Title: Uncharacterized protein (DNAJC6) in Gallus gallus [F1NMI2]

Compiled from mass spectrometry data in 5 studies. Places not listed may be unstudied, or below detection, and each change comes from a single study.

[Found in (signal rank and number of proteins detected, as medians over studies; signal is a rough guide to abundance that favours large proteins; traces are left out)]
brain [no. 1400 of 6300 (1 study)]
liver [no. 3000 of 5300 (1 study)]
bursa of Fabricius (Gallus gallus with Reticuloendotheliosis virus) [no. 3300 of 5600 (1 study)]
chondrogenic micromass culture [no. 3600 of 5900 (1 study)]

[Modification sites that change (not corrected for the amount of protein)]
S505 phosphorylation (F1NMI2): chicken embryos (blastoderm) | cold storage at 16 °C for 1 day vs fresh | 1.5-fold lower (n=3)
S505 phosphorylation (F1NMI2): chicken embryos (blastoderm) | diapause (cold storage at 16 °C for about a week) vs fresh | 1.4-fold lower (n=3)
S505 phosphorylation (F1NMI2): chicken embryos (blastoderm) | 4 h incubation at 37.8 °C vs diapause | 1.4-fold higher (n=3)
S569 phosphorylation (F1NMI2): chicken embryos (blastoderm) | 4 h incubation at 37.8 °C vs diapause | 1.5-fold higher (n=3)
S588 phosphorylation (F1NMI2): chicken embryos (blastoderm) | 4 h incubation at 37.8 °C vs diapause | 2-fold higher (n=3)